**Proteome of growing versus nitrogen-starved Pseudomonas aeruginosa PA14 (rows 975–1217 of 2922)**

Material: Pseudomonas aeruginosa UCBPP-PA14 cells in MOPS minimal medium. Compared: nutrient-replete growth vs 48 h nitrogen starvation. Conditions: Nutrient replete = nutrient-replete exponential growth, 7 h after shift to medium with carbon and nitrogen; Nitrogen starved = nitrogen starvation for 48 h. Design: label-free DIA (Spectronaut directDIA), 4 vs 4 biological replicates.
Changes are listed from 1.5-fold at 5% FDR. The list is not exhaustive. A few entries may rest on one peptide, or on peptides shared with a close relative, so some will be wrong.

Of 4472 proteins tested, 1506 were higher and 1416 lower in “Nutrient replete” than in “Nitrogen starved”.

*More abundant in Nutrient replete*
rplA, Large ribosomal subunit protein uL1 [4.6×, 4/4 agree]
cysN, Multifunctional fusion protein [4.6×, 4/4 agree]
PA14_67830, Exo-alpha-sialidase [4.6×, 4/4 agree]
ftsK, DNA translocase FtsK [4.6×, 4/4 agree]
recF, DNA replication and repair protein RecF [4.6×, 4/4 agree]
PA14_59830, DNA helicase [4.6×, 4/4 agree]
rpsF, Small ribosomal subunit protein bS6 [4.6×, 4/4 agree]
hitB, Putative iron ABC transporter, permease protein [4.5×, 4/4 agree]
rplC, Large ribosomal subunit protein uL3 [4.5×, 4/4 agree]
PA14_53400, Probable oxidoreductase [4.5×, 4/4 agree]
rplI, Large ribosomal subunit protein bL9 [4.5×, 4/4 agree]
PA14_72040, Putative acyltransferase [4.5×, 4/4 agree]
PA14_31800, Putative sodium:alanine symporter [4.5×, 4/4 agree]
pobA, p-hydroxybenzoate hydroxylase [4.5×, 4/4 agree]
PA14_45890, Putative RND efflux transporter [4.5×, 4/4 agree]
PA14_51220, Probable glycosyl transferase [4.5×, 4/4 agree]
holB, DNA polymerase III subunit delta' [4.5×, 4/4 agree]
rplR, Large ribosomal subunit protein uL18 [4.5×, 4/4 agree]
ilvI, Acetolactate synthase [4.5×, 4/4 agree]
PA14_17350, Putative redox protein [4.5×, 4/4 agree]
rplO, Large ribosomal subunit protein uL15 [4.5×, 4/4 agree]
PA14_72930, Tim44 domain-containing protein [4.4×, 4/4 agree]
PA14_34250, Putative glycerophosphoryl diester phosphodiesterase [4.4×, 4/4 agree]
PA14_18590, UPF0246 protein PA14_18590 [4.4×, 4/4 agree]
PA14_51090, Probable short-chain dehydrogenase [4.4×, 4/4 agree]
rplS, Large ribosomal subunit protein bL19 [4.4×, 4/4 agree]
PA14_58720, Pilus assembly protein [4.4×, 4/4 agree]
recQ, DNA helicase [4.4×, 4/4 agree]
rlmF, Ribosomal RNA large subunit methyltransferase F [4.4×, 4/4 agree]
PA14_61430, Aminopeptidase [4.4×, 4/4 agree]
mltD, Membrane-bound lytic murein transglycosylase D [4.3×, 4/4 agree]
rpsH, Small ribosomal subunit protein uS8 [4.3×, 4/4 agree]
cyaB, CyaB [4.3×, 4/4 agree]
surE, 5'-nucleotidase SurE [4.3×, 4/4 agree]
orfN, Putative group 4 glycosyl transferase [4.3×, 4/4 agree]
acsA, Acetyl-coenzyme A synthetase [4.3×, 4/4 agree]
PA14_42980, Putative ClpA/B-type protease [4.3×, 4/4 agree]
rpsJ, Small ribosomal subunit protein uS10 [4.3×, 4/4 agree]
maf, dTTP/UTP pyrophosphatase [4.3×, 4/4 agree]
PA14_01860, Putative transmembrane sensor [4.3×, 4/4 agree]
ygiM, Putative SH3 domain protein [4.3×, 4/4 agree]
rmd, Oxidoreductase Rmd [4.3×, 4/4 agree]
PA14_12890, Possible phosphatase/hydrolase [4.3×, 4/4 agree]
lon, Lon protease [4.3×, 4/4 agree]
PA14_40370, Fanconi-associated nuclease [4.2×, 4/4 agree]
cmoB, tRNA U34 carboxymethyltransferase [4.2×, 4/4 agree]
PA14_64440, Oxaloacetate decarboxylase [4.2×, 4/4 agree]
cobJ, Precorrin-3 methylase CobJ [4.2×, 4/4 agree]
PA14_07060, Metallophos domain-containing protein [4.2×, 4/4 agree]
speH, S-adenosylmethionine decarboxylase proenzyme [4.2×, 4/4 agree]
merA, Mercuric reductase [4.2×, 4/4 agree]
rpmG, 50S ribosomal protein L33 [4.2×, 4/4 agree]
rubB, Putative rubredoxin reductase [4.2×, 4/4 agree]
rplY, Large ribosomal subunit protein bL25 [4.2×, 4/4 agree]
pqsB, PqsB [4.2×, 4/4 agree]
PA14_66760, Putative cell division protein [4.2×, 4/4 agree]
maeB, Malic enzyme [4.2×, 4/4 agree]
PA14_14900, Ancillary SecYEG translocon subunit [4.2×, 4/4 agree]
PA14_64400, Uncharacterized protein [4.2×, 4/4 agree]
PA14_28210, Uncharacterized protein [4.1×, 4/4 agree]
PA14_28340, Putative peroxidase [4.1×, 4/4 agree]
cobP, Bifunctional adenosylcobalamin biosynthesis protein [4.1×, 4/4 agree]
PA14_30100, JmjC domain-containing protein [4.1×, 4/4 agree]
PA14_33570, Periplasmic protein [4.1×, 4/4 agree]
tnpT, Cointegrate resolution protein T [4.1×, 4/4 agree]
rplV, Large ribosomal subunit protein uL22 [4.1×, 4/4 agree]
PA14_30430, Thiosulfate sulfurtransferase [4.1×, 4/4 agree]
rplD, Large ribosomal subunit protein uL4 [4.1×, 4/4 agree]
PA14_43870, Biotin protein ligase C-terminal domain-containing protein [4.1×, 4/4 agree]
icsA, Iron-binding protein IscA [4.1×, 4/4 agree]
trmB, tRNA (guanine-N(7)-)-methyltransferase [4.1×, 4/4 agree]
mutL, DNA mismatch repair protein MutL [4.1×, 4/4 agree]
PA14_72990, NADH:ubiquinone oxidoreductase [4.1×, 4/4 agree]
PA14_66100, Putative membrane protein [4.1×, 4/4 agree]
PA14_68280, Probable dicarboxylate transporter [4.1×, 4/4 agree]
pcaH, Protocatechuate 3,4-dioxygenase, beta subunit [4.1×, 4/4 agree]
rplB, Large ribosomal subunit protein uL2 [4.1×, 4/4 agree]
PA14_67630, Putative small-conductance mechanosensitive channel [4.1×, 4/4 agree]
hslU, ATP-dependent protease ATPase subunit HslU [4.1×, 4/4 agree]
rpsS, Small ribosomal subunit protein uS19 [4.1×, 4/4 agree]
phnX, Phosphonoacetaldehyde hydrolase [4×, 4/4 agree]
uppS, Ditrans,polycis-undecaprenyl-diphosphate synthase ((2E,6E)-farnesyl-diphosphate specific) [4×, 4/4 agree]
argH, Argininosuccinate lyase [4×, 4/4 agree]
rpsG, Small ribosomal subunit protein uS7 [4×, 4/4 agree]
dtd, Deoxycytidine triphosphate deaminase [4×, 4/4 agree]
rpsC, Small ribosomal subunit protein uS3 [4×, 4/4 agree]
PA14_45710, TPM_phosphatase domain-containing protein [4×, 4/4 agree]
rplK, Large ribosomal subunit protein uL11 [4×, 4/4 agree]
tpm, Thiopurine S-methyltransferase [4×, 4/4 agree]
PA14_58240, DUF2300 domain-containing protein [4×, 4/4 agree]
PA14_42750, Putative MFS metabolite transporter [3.9×, 4/4 agree]
PA14_60130, Relaxase [3.9×, 4/4 agree]
rpsB, Small ribosomal subunit protein uS2 [3.9×, 4/4 agree]
pfeS, Histidine kinase [3.9×, 4/4 agree]
argG, Argininosuccinate synthase [3.9×, 4/4 agree]
dxr, 1-deoxy-D-xylulose 5-phosphate reductoisomerase [3.9×, 4/4 agree]
recN, DNA repair protein RecN [3.9×, 4/4 agree]
PA14_72770, DUF3301 domain-containing protein [3.9×, 4/4 agree]
rplJ, Large ribosomal subunit protein uL10 [3.9×, 4/4 agree]
rplU, Large ribosomal subunit protein bL21 [3.9×, 4/4 agree]
pfeA, Ferric enterobactin receptor [3.9×, 4/4 agree]
rpsM, Small ribosomal subunit protein uS13 [3.9×, 4/4 agree]
rpmA, Large ribosomal subunit protein bL27 [3.9×, 4/4 agree]
rplM, Large ribosomal subunit protein uL13 [3.9×, 4/4 agree]
hisA, 1-(5-phosphoribosyl)-5-[(5-phosphoribosylamino)methylideneamino] imidazole-4-carboxamide isomerase [3.9×, 4/4 agree]
PA14_67820, Putative divergent polysaccharide deacetylas [3.8×, 4/4 agree]
PA14_73200, Peptidase_M23 domain-containing protein [3.8×, 4/4 agree]
yfbQ, Putative aminotransferase [3.8×, 4/4 agree]
PA14_40340, Uncharacterized protein [3.8×, 4/4 agree]
trpB, Tryptophan synthase beta chain [3.8×, 4/4 agree]
rplW, Large ribosomal subunit protein uL23 [3.8×, 4/4 agree]
PA14_00740, Putative lipoprotein [3.8×, 4/4 agree]
aprE, Membrane fusion protein (MFP) family protein [3.8×, 4/4 agree]
opmG, Putative outer membrane protein [3.8×, 4/4 agree]
PA14_03270, ATP synthase [3.8×, 4/4 agree]
PA14_15350, Putative integrase [3.8×, 4/4 agree]
rpsT, Small ribosomal subunit protein bS20 [3.8×, 4/4 agree]
metK, S-adenosylmethionine synthase [3.8×, 4/4 agree]
PA14_39860, Putative dienelactone hydrolase [3.8×, 4/4 agree]
PA14_15080, Putative iron-regulated membrane protein [3.8×, 4/4 agree]
rpmB, Large ribosomal subunit protein bL28 [3.8×, 4/4 agree]

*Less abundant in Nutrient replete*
acpD, FMN dependent NADH:quinone oxidoreductase [6.1×, 2/2 agree]
PA14_21680, Transcriptional regulator [6.1×, 4/4 agree]
PA14_63270, Putative short-chain dehydrogenase [6.1×, 4/4 agree]
phaJ3, Putative (R)-specific enoyl-CoA hydratase [6.1×, 4/4 agree]
PA14_48930, Attachment protein [6.1×, 4/4 agree]
PA14_10820, Putative HDIG domain protein [6.1×, 4/4 agree]
atoB, Acetyl-CoA acetyltransferase [6.1×, 4/4 agree]
PA14_63210, Putative two-component response regulator [6.1×, 4/4 agree]
PA14_24210, DUF1853 family protein [6×, 4/4 agree]
PA14_21000, Condensation domain-containing protein [6×, 4/4 agree]
ygaU, Putative LysM domain protein [6×, 4/4 agree]
PA14_12150, Probable epoxide hydrolase [6×, 3/3 agree]
bfrG, Putative outer membrane ferric siderophore receptor [6×, 4/4 agree]
prkA, AAA_PrkA domain-containing protein [6×, 4/4 agree]
PA14_34460, Putative alkylhydroperoxidase [5.9×, 4/4 agree]
PA14_51610, Uncharacterized protein [5.9×, 3/3 agree]
PA14_49880, YfiR family protein [5.9×, 4/4 agree]
rhlR, Acylhomoserine lactone dependent transcriptional regulator [5.8×, 4/4 agree]
PA14_64290, Putative permease of ABC transporter [5.8×, 3/3 agree]
yqjG, Putative glutathione S-transferase [5.8×, 4/4 agree]
PA14_43790, Putative aldehyde dehydrogenase [5.8×, 4/4 agree]
PA14_47910, Putative transcriptional regulator [5.8×, 4/4 agree]
PA14_06040, Zn_protease domain-containing protein [5.8×, 4/4 agree]
btuE, Glutathione peroxidase [5.8×, 4/4 agree]
yhhW, Putative pirin protein [5.8×, 4/4 agree]
PA14_62690, BON domain-containing protein [5.7×, 4/4 agree]
PA14_16640, Putative lipoprotein [5.7×, 4/4 agree]
PA14_71280, Putative ferredoxin [5.7×, 3/3 agree]
cyp23, Cytochrome P450 [5.7×, 4/4 agree]
PA14_23130, Putative sensory box/GGDEF domain protein [5.7×, 4/4 agree]
PA14_67460, Putative lipoprotein [5.6×, 4/4 agree]
PA14_40080, Uncharacterized protein [5.6×, 4/4 agree]
pqqE, PqqA peptide cyclase [5.5×, 4/4 agree]
PA14_44240, Putative glutamine synthetase [5.5×, 4/4 agree]
PA14_14530, Cyclic-guanylate-specific phosphodiesterase [5.5×, 4/4 agree]
PA14_37550, Putative ring-hydroxylating dioxygenase small subunit [5.5×, 4/4 agree]
PA14_43050, ImpA_N domain-containing protein [5.5×, 3/3 agree]
PA14_52380, Cytochrome b561 [5.5×, 3/3 agree]
PA14_16020, Bacteriophage N4 adsorption protein B [5.5×, 4/4 agree]
fruA, Phosphotransferase system, fructose-specific IIBC component [5.5×, 4/4 agree]
PA14_03160, DUF4347 domain-containing protein [5.4×, 2/2 agree]
PA14_19350, Putative peptidase or cellulase [5.4×, 4/4 agree]
amiC, Aliphatic amidase expression-regulating protein [5.4×, 4/4 agree]
PA14_31610, Putative membrane protein, TerC family [5.4×, 2/2 agree]
PA14_23720, Putative translation initiation inhibitor [5.4×, 4/4 agree]
PA14_35300, Gluconate 2-dehydrogenase subunit 3 family protein [5.4×, 4/4 agree]
PA14_06130, Virginiamycin B lyase [5.4×, 4/4 agree]
PA14_02270, Putative chemotaxis transducer [5.4×, 4/4 agree]
PA14_31270, DUF1016 domain-containing protein [5.4×, 4/4 agree]
PA14_56510, YceI domain-containing protein [5.4×, 4/4 agree]
psiF, Putative phosphate starvation-inducible protein [5.4×, 4/4 agree]
PA14_00730, Lipoprotein [5.3×, 4/4 agree]
PA14_21490, DUF2235 domain-containing protein [5.3×, 4/4 agree]
fdnG, Formate dehydrogenase-O, major subunit [5.3×, 4/4 agree]
PA14_56540, Putative flavoprotein [5.3×, 3/3 agree]
PA14_29010, Putative transcriptional regulator, MerR family [5.3×, 4/4 agree]
PA14_49960, LprI domain-containing protein [5.2×, 4/4 agree]
dppA2, Di/tripeptide-binding protein 2 [5.2×, 4/4 agree]
yhiI, Putative membrane fusion protein [5.2×, 4/4 agree]
gnd, Gluconate dehydrogenase [5.2×, 4/4 agree]
PA14_44640, PBPb domain-containing protein [5.2×, 4/4 agree]
PA14_25420, PilZ domain-containing protein [5.2×, 4/4 agree]
phoA2, Alkaline phosphatase L [5.2×, 4/4 agree]
mexI, Probable RND efflux transporter [5.2×, 4/4 agree]
cntO, Metal-pseudopaline receptor CntO [5.2×, 4/4 agree]
PA14_56040, Putative deacetylase [5.1×, 4/4 agree]
PA14_00480, DUF1161 domain-containing protein [5.1×, 4/4 agree]
PA14_54630, Probable acyl-CoA dehydrogenase [5.1×, 4/4 agree]
PA14_43780, Putative oxidoreductase [5.1×, 4/4 agree]
PA14_18020, Putative phenazine biosynthesis protein, PhzF family [5.1×, 4/4 agree]
fdnI, Nitrate-inducible formate dehydrogenase, gamma subunit [5.1×, 4/4 agree]
PA14_29180, Putative transcriptional regulator, AraC family [5.1×, 4/4 agree]
PA14_43740, Putative 5-oxo-L-prolinase [5.1×, 4/4 agree]
PA14_26970, Putative two-component response regulator [5.1×, 4/4 agree]
mscL, Large-conductance mechanosensitive channel [5.1×, 4/4 agree]
PA14_61590, Putative sugar nucleotide epimerase [5×, 4/4 agree]
PA14_56450, Putative amidase [5×, 4/4 agree]
PA14_49700, Probable transcriptional regulator [5×, 4/4 agree]
ntrB, Histidine kinase [5×, 4/4 agree]
PA14_15435, EAL domain-containing protein [5×, 4/4 agree]
PA14_42830, Transmembrane protein [5×, 4/4 agree]
PA14_48020, Putative L-malate dehydrogenase [5×, 4/4 agree]
PA14_41880, Universal stress protein [4.9×, 4/4 agree]
amiR, Aliphatic amidase regulator [4.9×, 4/4 agree]
PA14_59140, DUF3158 family protein [4.9×, 2/2 agree]
opdN, Putative porin [4.9×, 4/4 agree]
PA14_64910, Putative transcriptional regulator, LysR family [4.9×, 4/4 agree]
pslK, Murein biosynthesis integral membrane protein MurJ [4.9×, 2/2 agree]
PA14_19920, Dihydrolipoamide acetyltransferase component of pyruvate dehydrogenase complex [4.9×, 4/4 agree]
opdH, Probable porin [4.8×, 4/4 agree]
PA14_36605, Probable glycosyl hydrolase [4.8×, 4/4 agree]
PA14_71230, Nuclear transport factor 2 family protein [4.8×, 4/4 agree]
yfcY, Putative acyl-CoA thiolase [4.8×, 4/4 agree]
PA14_12900, Histone-like protein HU form N [4.8×, 4/4 agree]
PA14_20680, Putative MFS transporter [4.8×, 4/4 agree]
PA14_20510, Teneurin-like YD-shell domain-containing protein [4.8×, 4/4 agree]
azu, Azurin [4.8×, 4/4 agree]
hchA, Protein/nucleic acid deglycase HchA [4.8×, 4/4 agree]
PA14_49900, Probable outer membrane protein [4.8×, 4/4 agree]
bioA, Putative pyridoxal-dependent aminotransferase [4.7×, 4/4 agree]
PA14_62680, CsbD domain-containing protein [4.7×, 4/4 agree]
PA14_03630, Putative transcriptional regulator, ArsR family [4.7×, 4/4 agree]
PA14_60960, DUF3015 domain-containing protein [4.7×, 4/4 agree]
amiE, Aliphatic amidase [4.7×, 4/4 agree]
fecA, Fe(III) dicitrate transport protein FecA [4.7×, 4/4 agree]
PA14_70070, DctA-YdbH domain-containing protein [4.7×, 4/4 agree]
PA14_66480, Putative ATPase nvolved in chromosome partitioning [4.7×, 4/4 agree]
PA14_53500, OmpA-like domain-containing protein [4.7×, 4/4 agree]
lpd3, Dihydrolipoyl dehydrogenase [4.6×, 4/4 agree]
PA14_20840, DUF2804 domain-containing protein [4.6×, 4/4 agree]
fumC2, Fumarate hydratase class II [4.6×, 4/4 agree]
PA14_56970, DUF190 domain-containing protein [4.6×, 4/4 agree]
PA14_28530, Putative membrane protein [4.6×, 4/4 agree]
gbdR, HTH-type transcriptional regulator GbdR [4.6×, 4/4 agree]
PA14_04010, Transcriptional regulator [4.6×, 4/4 agree]
PA14_46780, 3-dmu-9_3-mt domain-containing protein [4.6×, 4/4 agree]
PA14_13190, PINc domain-containing protein [4.6×, 4/4 agree]
PA14_03090, Putative CBS domain [4.5×, 4/4 agree]
PA14_53810, Activator of Hsp90 ATPase homologue 1/2-like C-terminal domain-containing protein [4.5×, 4/4 agree]
PA14_12980, Possible membrane protein [4.5×, 4/4 agree]
flhB, Flagellar biosynthetic protein FlhB [4.5×, 4/4 agree]
PA14_53230, Probable oxidoreductase [4.5×, 4/4 agree]